**Human endomyocardial biopsies: transthyretin versus light-chain cardiac amyloidosis**

Whole formalin-fixed, paraffin-embedded endomyocardial biopsies from patients with the two main forms of cardiac amyloidosis were compared by label-free data-independent mass spectrometry. In ATTR amyloidosis, the deposits are made of transthyretin, a liver-made carrier of thyroxine and retinol, in either its normal or a mutant form. In AL amyloidosis, they are made of immunoglobulin light chains, mostly lambda, secreted by a clonal plasma-cell population.

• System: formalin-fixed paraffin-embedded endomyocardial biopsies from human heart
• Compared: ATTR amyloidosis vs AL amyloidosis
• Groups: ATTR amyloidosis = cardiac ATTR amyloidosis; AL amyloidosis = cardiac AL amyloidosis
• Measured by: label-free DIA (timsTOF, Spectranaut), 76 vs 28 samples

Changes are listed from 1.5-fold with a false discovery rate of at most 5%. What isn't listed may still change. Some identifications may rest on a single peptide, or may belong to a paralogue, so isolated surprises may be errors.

Of 4568 proteins tested, 42 were higher and 8 lower in “ATTR amyloidosis” than in “AL amyloidosis”.

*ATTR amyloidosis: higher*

| gene | protein id | fold change | q |
| --- | --- | --- | --- |
| TTR | P02766 | 10x | 1e-15 |
| C1QTNF5 | Q9BXJ0 | 4.8x | 0.0003 |
| CFHR1 | Q03591 | 4.2x | 4e-07 |
| FBLN1 | P23142 | 3.4x | 1e-08 |
| SFRP1 | Q8N474 | 3.4x | 1e-05 |
| QSOX1 | O00391 | 3x | 0.0009 |
| VEGFA | P15692 | 2.9x | 0.002 |
| LBP | P18428 | 2.8x | 0.002 |
| SLPI | P03973 | 2.8x | 0.0001 |
| FLT1 | P17948 | 2.7x | 0.001 |
| TIMP3 | P35625 | 2.5x | 0.0007 |
| C1QC | P02747 | 2.5x | 0.005 |
| ADAMTS1 | Q9UHI8 | 2.5x | 0.0002 |
| APCS | P02743 | 2.4x | 0.0003 |
| SERPINA5 | P05154 | 2.2x | 1e-05 |
| ANOS1 | P23352 | 2.1x | 0.001 |
| C8B | P07358 | 2.1x | 0.0003 |
| RGS6 | P49758 | 2x | 0.02 |
| NDNF | Q8TB73 | 2x | 5e-05 |
| GALNT16 | Q8N428 | 2x | 0.002 |
| ANG | P03950 | 2x | 0.003 |
| HABP2 | Q14520 | 1.9x | 0.02 |
| CFHR2 | P36980 | 1.9x | 0.02 |
| C17orf58 | Q2M2W7 | 1.9x | 0.01 |
| IGFBP2 | P18065 | 1.9x | 0.006 |
| ADH1C | P00326 | 1.9x | 0.01 |
| C8A | P07357 | 1.9x | 0.001 |
| CFHR3 | Q02985 | 1.9x | 0.03 |
| KLKB1 | P03952 | 1.9x | 0.004 |
| HBA1 | P69905 | 1.9x | 0.004 |
| LTF | P02788 | 1.8x | 0.002 |
| APOH | P02749 | 1.8x | 0.003 |
| NTN1 | O95631 | 1.8x | 0.02 |
| PXDNL | A1KZ92 | 1.8x | 0.009 |
| COL8A1 | P27658 | 1.7x | 0.0006 |
| CD34 | P28906 | 1.7x | 4e-05 |
| FTH1 | P02794 | 1.7x | 3e-05 |
| CFHR5 | Q9BXR6 | 1.7x | 0.02 |
| MYL4 | P12829 | 1.7x | 0.003 |
| SERPIND1 | P05546 | 1.7x | 0.02 |
| CA1 | P00915 | 1.6x | 0.05 |
| OLFML1 | Q6UWY5 | 1.6x | 0.003 |

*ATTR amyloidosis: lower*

| id | accession | fold change | q |
| --- | --- | --- | --- |
| P0DOX8 | P0DOX8 | 5.1x | 4e-07 |
| NPPB | P16860 | 3x | 0.003 |
| TNC | P24821 | 2.2x | 0.005 |
| PRG4 | Q92954 | 2.1x | 0.03 |
| IGFBP3 | P17936 | 2.1x | 0.01 |
| PLG | P00747 | 1.7x | 0.009 |
| FAM210B | Q96KR6 | 1.6x | 0.01 |
| SDCBP | O00560 | 1.5x | 0.007 |

Transthyretin is about tenfold higher in ATTR and the lambda-1 light chain about fivefold lower, as expected from the fibril precursor of each disease. Several complement proteins are higher in ATTR hearts, including C1q, C8 and the factor H-related proteins 1 to 3, as is serum amyloid P component. B-type natriuretic peptide is lower in ATTR; this comparison is between different patients and not adjusted for disease stage.